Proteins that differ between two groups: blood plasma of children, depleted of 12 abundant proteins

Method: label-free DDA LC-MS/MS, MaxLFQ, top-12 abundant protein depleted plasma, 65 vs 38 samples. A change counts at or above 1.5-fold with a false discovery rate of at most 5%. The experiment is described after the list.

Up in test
- SAA2 Serum amyloid A-2 protein [P0DJI9]: 11x, 60/65 agree
- CRP C-reactive protein [P02741]: 9x, 62/65 agree
- LCN2 Neutrophil gelatinase-associated lipocalin [P80188]: 7.7x, 43/48 agree
- SAA1 Serum amyloid A-1 protein [P0DJI8]: 4.5x, 56/65 agree
- LBP Lipopolysaccharide-binding protein [P18428]: 3.2x, 61/65 agree
- S100A8 Protein S100-A8 [P05109]: 3x, 57/65 agree
- IGHA1 Immunoglobulin heavy constant alpha 1 [P01876]: 2.6x, 43/53 agree
- CAMP Cathelicidin antimicrobial peptide [P49913]: 2.5x, 35/49 agree
- S100A9 Protein S100-A9 [P06702]: 2.5x, 52/64 agree
- NUCB1 Nucleobindin-1 [Q02818]: 2.4x, 28/38 agree
- H4C1 Histone H4 [P62805]: 2.1x, 34/47 agree
- VWF von Willebrand factor [P04275]: 2.1x, 51/64 agree
- IGHG1 Immunoglobulin heavy constant gamma 1 [P01857]: 2x, 47/64 agree
- ORM1 Alpha-1-acid glycoprotein 1 [P02763]: 1.9x, 53/65 agree
- ICAM1 Intercellular adhesion molecule 1 [P05362]: 1.8x, 42/56 agree
- SERPINA1 Alpha-1-antitrypsin [P01009]: 1.8x, 49/65 agree
- LRG1 Leucine-rich alpha-2-glycoprotein [P02750]: 1.7x, 57/65 agree
- IGKC Immunoglobulin kappa constant [P01834]: 1.7x, 47/64 agree
- SERPINA3 Alpha-1-antichymotrypsin [P01011]: 1.7x, 51/65 agree
- IGLC3/IGLC2/IGLC6/… Immunoglobulin lambda constant 3 [P0DOY3]: 1.6x, 49/64 agree
- PRG4 Proteoglycan 4 [Q92954]: 1.6x, 54/64 agree
- ORM2 Alpha-1-acid glycoprotein 2 [P19652]: 1.6x, 50/65 agree

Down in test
- SPP2 Secreted phosphoprotein 24 [Q13103]: 2.1x, 13/16 agree
- APOA2 Apolipoprotein A-II [P02652]: 1.9x, 52/65 agree
- HABP2 Factor VII-activating protease [Q14520]: 1.6x, 61/64 agree
- SERPINA5 Plasma serine protease inhibitor [P05154]: 1.6x, 42/57 agree
- F12 Coagulation factor XII [P00748]: 1.6x, 49/63 agree
- APOA1 Apolipoprotein A-I [P02647]: 1.5x, 51/65 agree
- CLU Clusterin [P10909]: 1.5x, 59/65 agree

The two groups: bacterial infection vs viral infection. Blood plasma from children with bacterial infections was compared with plasma from children with viral infections. The aim was to find circulating proteins that distinguish the two causes of illness. Twelve highly abundant plasma proteins were removed by immunoaffinity depletion before label-free LC-MS/MS.

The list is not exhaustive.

Bacterial infection raised the acute-phase reactants serum amyloid A, C-reactive protein, lipopolysaccharide-binding protein and alpha-1-acid glycoprotein. It also raised neutrophil products such as NGAL (LCN2), S100A8/A9 and cathelicidin, which fits a stronger innate and neutrophil response. Some of the proteins targeted by the depletion column (alpha-1-antitrypsin, apolipoproteins A-I and A-II, alpha-1-acid glycoprotein, immunoglobulins) are measured only from what remained afterwards, so their changes should be read with caution.